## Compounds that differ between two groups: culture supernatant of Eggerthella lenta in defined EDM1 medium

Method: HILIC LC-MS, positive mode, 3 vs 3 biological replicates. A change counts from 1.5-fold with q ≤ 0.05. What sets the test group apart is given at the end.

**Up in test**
N-Acetyltryptophan | 28x
Indoleacetic acid | 19x
Ornithine | 12x
Glutamine | 11x
Deoxycytidine | 4.5x
Thymine | 4.3x
N2-Acetyllysine | 3.5x
Deoxyguanosine | 3.1x
Glutamic acid | 3x
Hypoxanthine | 2.7x

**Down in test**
Pantothenic acid | 14x
Homocitrulline | 2.3x
Arginine | 1.9x
Arg-Leu | 1.7x

What differed: 10 mM acetate vs 0 mM acetate in Valencia cultures at 50 h. The Valencia strain of the gut bacterium Eggerthella lenta was cultured anaerobically in the defined medium EDM1, with 10 mM acetate or without it. Spent medium was collected at 50 h and analysed by HILIC LC-MS in positive mode. This species does not use sugars; it takes carbon from acetate and gains energy by breaking down arginine.

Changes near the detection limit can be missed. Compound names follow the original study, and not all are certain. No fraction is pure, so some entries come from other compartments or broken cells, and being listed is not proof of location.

With acetate, arginine and an arginine-containing dipeptide fell, while ornithine, glutamine and the tryptophan derivatives indoleacetic acid and N-acetyltryptophan accumulated. This fits the arginine-catabolism route to energy. Pantothenic acid, a vitamin taken up for coenzyme A synthesis, was strongly depleted. Because acetate supports growth, the comparison also reflects how much the culture grew.